**Proteins of soleus muscle from mice flown on the ISS under artificial 1 g [1-199 of 798]**

Adult male C57BL/6J mice were flown aboard the International Space Station and housed in an on-board centrifuge that provided artificial 1 g gravity. This setup separates the effects of weightlessness from other flight factors such as launch, radiation and confinement. Their soleus muscles, a slow-fibre-rich postural muscle, were analysed by label-free LC-MS/MS.

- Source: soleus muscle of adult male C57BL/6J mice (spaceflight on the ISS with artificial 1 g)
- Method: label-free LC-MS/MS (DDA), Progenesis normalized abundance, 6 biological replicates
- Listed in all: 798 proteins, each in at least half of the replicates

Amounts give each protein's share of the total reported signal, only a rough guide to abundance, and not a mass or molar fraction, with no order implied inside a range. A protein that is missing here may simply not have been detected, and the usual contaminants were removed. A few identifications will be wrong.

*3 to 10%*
Actn2 (Alpha-actinin-2); Aldoa (Fructose-bisphosphate aldolase A); Mb (Myoglobin); Myh7 (Myosin-7); Myl3 (Myosin light chain 3).

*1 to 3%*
Aco2 (Aconitate hydratase, mitochondrial); Acta1 (Actin, alpha skeletal muscle); Atp2a1 (Sarcoplasmic/endoplasmic reticulum calcium ATPase 1); Atp5f1a (ATP synthase F(1) complex subunit alpha, mitochondrial); Atp5f1b (ATP synthase F(1) complex catalytic subunit beta, mitochondrial); Ca3 (Carbonic anhydrase 3); Ckm (Creatine kinase M-type); Ckmt2 (Creatine kinase S-type, mitochondrial); Cryab (Alpha-crystallin B chain); Des (Desmin); Fabp3 (Fatty acid-binding protein, heart); Fhl1 (Four and a half LIM domains protein 1); Gapdh (Glyceraldehyde-3-phosphate dehydrogenase); Got2 (Aspartate aminotransferase, mitochondrial); Idh2/Sec31b (Isocitrate dehydrogenase [NADP], mitochondrial); Mdh1 (Malate dehydrogenase, cytoplasmic); Mdh2 (Malate dehydrogenase, mitochondrial); Myh1 (Myosin-1); Myl1/Plcl1 (Myosin light chain 1/3, skeletal muscle isoform); Myl11 (Myosin regulatory light chain 11); Myl2 (Myosin regulatory light chain 2, ventricular/cardiac muscle isoform); Pygm (Glycogen phosphorylase, muscle form); Tpm1 (Tropomyosin alpha-1 chain); Tpm2 (Tropomyosin beta chain); Tpm3 (Tropomyosin alpha-3 chain).

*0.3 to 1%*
Ak1 (Adenylate kinase isoenzyme 1); Etfa (Electron transfer flavoprotein subunit alpha, mitochondrial); Etfb (Electron transfer flavoprotein subunit beta); Flnc (Filamin-C); Ldb3 (LIM domain-binding protein 3); Ldha (L-lactate dehydrogenase A chain); Ldhb (L-lactate dehydrogenase B chain); Myh4 (Myosin-4); Myh8 (Myosin-8); Myot (Myotilin); Pkm (Pyruvate kinase PKM); Tnni2 (Troponin I, fast skeletal muscle); Tnnt3 (Troponin T, fast skeletal muscle); Ttn (Titin); Vdac1 (Non-selective voltage-gated ion channel VDAC1).

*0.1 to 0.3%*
Acaa2 (3-ketoacyl-CoA thiolase, mitochondrial); Acadl (Long-chain specific acyl-CoA dehydrogenase, mitochondrial); Acadm (Medium-chain specific acyl-CoA dehydrogenase, mitochondrial); Acadvl (Very long-chain specific acyl-CoA dehydrogenase, mitochondrial); Actn3 (Alpha-actinin-3); Adss1 (Adenylosuccinate synthetase isozyme 1); Aldh6a1 (Methylmalonate-semialdehyde/malonate-semialdehyde dehydrogenase [acylating], mitochondrial); Ankrd2 (Ankyrin repeat domain-containing protein 2); Apoa1 (Apolipoprotein A-I); Atp2a2 (Sarcoplasmic/endoplasmic reticulum calcium ATPase 2); Atp5pd (ATP synthase peripheral stalk subunit d, mitochondrial); Casq1 (Calsequestrin-1); Cfl2 (Cofilin-2); Col1a1 (Collagen alpha-1(I) chain); Col1a2 (Collagen alpha-2(I) chain); Cox4i1 (Cytochrome c oxidase subunit 4 isoform 1, mitochondrial).
Cox5a (Cytochrome c oxidase subunit 5A, mitochondrial); Cox6b1 (Cytochrome c oxidase subunit 6B1); Cs (Citrate synthase, mitochondrial); Csrp3 (Cysteine and glycine-rich protein 3); Dld (Dihydrolipoyl dehydrogenase, mitochondrial); Eci1 (Enoyl-CoA delta isomerase 1, mitochondrial); Eno3 (Beta-enolase); Fabp4 (Fatty acid-binding protein, adipocyte); Fh (Fumarate hydratase, mitochondrial); Fmod (Fibromodulin); Got1 (Aspartate aminotransferase, cytoplasmic); Gpi (Glucose-6-phosphate isomerase); Hadh (Hydroxyacyl-coenzyme A dehydrogenase, mitochondrial); Hadha (Trifunctional enzyme subunit alpha, mitochondrial); Hadhb (Trifunctional enzyme subunit beta, mitochondrial); Hsp90ab1 (Heat shock protein HSP 90-beta).
Hspa8 (Heat shock cognate 71 kDa protein); Hspb1 (Heat shock protein beta-1); Hspb6 (Heat shock protein beta-6); Hspd1 (60 kDa heat shock protein, mitochondrial); Idh3a (Isocitrate dehydrogenase [NAD] subunit alpha, mitochondrial); Myl6b (Myosin light chain 6B); Myom1 (Myomesin-1); Myom3 (Myomesin-3); Myoz1 (Myozenin-1); Myoz2 (Myozenin-2); Ndrg2 (Protein NDRG2); Nipsnap2 (Protein NipSnap homolog 2); Ogdh (2-oxoglutarate dehydrogenase complex component E1); Park7 (Parkinson disease protein 7 homolog); Pdha1 (Pyruvate dehydrogenase E1 component subunit alpha, somatic form, mitochondrial); Pdhb (Pyruvate dehydrogenase E1 component subunit beta, mitochondrial).
Pdlim5 (PDZ and LIM domain protein 5); Pfkm (ATP-dependent 6-phosphofructokinase, muscle type); Pgam2 (Phosphoglycerate mutase 2); Pgk1 (Phosphoglycerate kinase 1); Plec (Plectin); Sdha (Succinate dehydrogenase [ubiquinone] flavoprotein subunit, mitochondrial); Serpina3k (Serine protease inhibitor A3K); Slc25a4 (ADP/ATP translocase 1); Sod2 (Superoxide dismutase [Mn], mitochondrial); Srl (Sarcalumenin); Sucla2 (Succinate--CoA ligase [ADP-forming] subunit beta, mitochondrial); Tnnc1 (Troponin C, slow skeletal and cardiac muscles); Tnni1 (Troponin I, slow skeletal muscle); Tnnt1 (Troponin T, slow skeletal muscle); Tpi1 (Triosephosphate isomerase); Trim72 (Tripartite motif-containing protein 72).
Ugp2 (UTP--glucose-1-phosphate uridylyltransferase); Uqcrc1 (Cytochrome b-c1 complex subunit 1, mitochondrial); Uqcrc2 (Cytochrome b-c1 complex subunit 2, mitochondrial).

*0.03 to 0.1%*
Acat1 (Acetyl-CoA acetyltransferase, mitochondrial); Acot2 (Acyl-coenzyme A thioesterase 2, mitochondrial); Acsl1 (Long-chain-fatty-acid--CoA ligase 1); Adsl (Adenylosuccinate lyase); Akr1b1 (Aldo-keto reductase family 1 member B1); Aldh2 (Aldehyde dehydrogenase, mitochondrial); Anxa6 (Annexin A6); Apobec2 (C->U-editing enzyme APOBEC-2); Atp5f1c (ATP synthase F(1) complex subunit gamma, mitochondrial); Atp5f1d (ATP synthase F(1) complex subunit delta, mitochondrial); Atp5me (ATP synthase F(0) complex subunit e, mitochondrial); Atp5mk (ATP synthase F(0) complex subunit k, mitochondrial); Atp5pb (ATP synthase peripheral stalk subunit b, mitochondrial); Atp5po (ATP synthase peripheral stalk subunit OSCP, mitochondrial); Bdh1 (D-beta-hydroxybutyrate dehydrogenase, mitochondrial); Bgn (Biglycan); Capza2 (F-actin-capping protein subunit alpha-2); Casq2 (Calsequestrin-2); Col12a1 (Collagen alpha-1(XII) chain); Coq9 (Ubiquinone biosynthesis protein COQ9, mitochondrial); Cox6a2 (Cytochrome c oxidase subunit 6A2, mitochondrial); Cox6c (Cytochrome c oxidase subunit 6C); Cyc1 (Cytochrome c1, heme protein, mitochondrial); Cycs (Cytochrome c, somatic); Dbi (Acyl-CoA-binding protein); Dcn (Decorin); Decr1 (2,4-dienoyl-CoA reductase [(3E)-enoyl-CoA-producing], mitochondrial).
Dlat (Dihydrolipoyllysine-residue acetyltransferase component of pyruvate dehydrogenase complex, mitochondrial); Dlst (Dihydrolipoyllysine-residue succinyltransferase component of 2-oxoglutarate dehydrogenase complex, mitochondrial); Echs1 (Enoyl-CoA hydratase, mitochondrial); Eef1a2 (Elongation factor 1-alpha 2); Eef1d (Elongation factor 1-delta); Eef2 (Elongation factor 2); Esd (S-formylglutathione hydrolase); Gatd3 (Glutamine amidotransferase-like class 1 domain-containing protein 3, mitochondrial); Gpd1 (Glycerol-3-phosphate dehydrogenase [NAD(+)], cytoplasmic); Gstm1 (Glutathione S-transferase Mu 1); Gyg1 (Glycogenin-1); Gys1 (Glycogen [starch] synthase, muscle); Hist2h2aa1/H2ac4 (Histone H2A type 2-A); Hk2/Marf1 (Hexokinase-2); Hspa9 (Stress-70 protein, mitochondrial); Hspb7 (Heat shock protein beta-7); Idh3g (Isocitrate dehydrogenase [NAD] subunit gamma 1, mitochondrial); Immt (MICOS complex subunit Mic60); Ivd (Isovaleryl-CoA dehydrogenase, mitochondrial); Klhl41 (Kelch-like protein 41); Lcmt2 (tRNA wybutosine-synthesizing protein 4); Lgals1 (Galectin-1); Lmcd1 (LIM and cysteine-rich domains protein 1); Lmna (Prelamin-A/C); Macrod1 (ADP-ribose glycohydrolase MACROD1); Mtco2 (Cytochrome c oxidase subunit 2); Mybpc2 (Myosin-binding protein C, fast-type).
Myh7b (Myosin-7B); Ndufa4 (Cytochrome c oxidase subunit NDUFA4); Ndufb4 (NADH dehydrogenase [ubiquinone] 1 beta subcomplex subunit 4); Ndufs1 (NADH-ubiquinone oxidoreductase 75 kDa subunit, mitochondrial); Ndufs3 (NADH dehydrogenase [ubiquinone] iron-sulfur protein 3, mitochondrial); Ndufv1 (NADH dehydrogenase [ubiquinone] flavoprotein 1, mitochondrial); Nme2 (Nucleoside diphosphate kinase B); Npepps (Puromycin-sensitive aminopeptidase); Oxct1 (Succinyl-CoA:3-ketoacid coenzyme A transferase 1, mitochondrial); Pdlim1 (PDZ and LIM domain protein 1); Pdlim3 (PDZ and LIM domain protein 3); Prdx1/Prdx4 (Peroxiredoxin-1); Prdx2 (Peroxiredoxin-2); Prdx5 (Peroxiredoxin-5, mitochondrial); Pzp (Pregnancy zone protein); Rtn2 (Reticulon-2); Sdhb (Succinate dehydrogenase [ubiquinone] iron-sulfur subunit, mitochondrial); Serpinb6 (Serpin B6); Slc25a12 (Electrogenic aspartate/glutamate antiporter SLC25A12, mitochondrial); Slc25a3 (Solute carrier family 25 member 3); Smyd1 (Histone-lysine N-methyltransferase Smyd1); Suclg1 (Succinate--CoA ligase [ADP/GDP-forming] subunit alpha, mitochondrial); Tf (Serotransferrin); Tnnc2 (Troponin C, skeletal muscle); Uba1 (Ubiquitin-like modifier-activating enzyme 1); Uqcrfs1 (Cytochrome b-c1 complex subunit Rieske, mitochondrial); Uqcrh (Cytochrome b-c1 complex subunit 6, mitochondrial).
Vdac2 (Non-selective voltage-gated ion channel VDAC2); Vim (Vimentin); Wdr1 (WD repeat-containing protein 1); Xirp1 (Xin actin-binding repeat-containing protein 1); Ywhae (14-3-3 protein epsilon); Ywhag/Sfn (14-3-3 protein gamma).

Myoglobin, slow myosin light chain Myl3 and slow myosin Myh7 rank near the top, reflecting the oxidative, slow-fibre character of soleus.